Title: LOC100814751, 20 kDa chaperonin, chloroplastic in Glycine max

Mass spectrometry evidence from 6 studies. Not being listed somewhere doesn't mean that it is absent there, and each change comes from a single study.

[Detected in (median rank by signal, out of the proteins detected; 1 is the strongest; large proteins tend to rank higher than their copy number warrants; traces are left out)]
  leaf | #190 of 4500 (2 studies, 87 to 290)
  root | #1400 of 5500 (1 study)
  alternative protein food | #1800 of 4300 (1 study)
  radicle | #1500 of 3100 (1 study)
  seed | #1800 of 3500 (1 study)